B3KM95, Phosphatidate cytidylyltransferase, Homo sapiens

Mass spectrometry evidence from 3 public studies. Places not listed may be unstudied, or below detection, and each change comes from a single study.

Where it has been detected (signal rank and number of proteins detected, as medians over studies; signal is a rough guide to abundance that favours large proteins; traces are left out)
• craniopharyngioma — rank 1800 of 5300 (1 study)
• T2 cells — rank 3000 of 4700 (1 study)

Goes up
• interferon gamma (M1 polarisation) vs M-CSF-only control — surface proteins of human monocyte-derived macrophages differentiated in culture from CD14+ blood monocytes — 1.5x (n=2)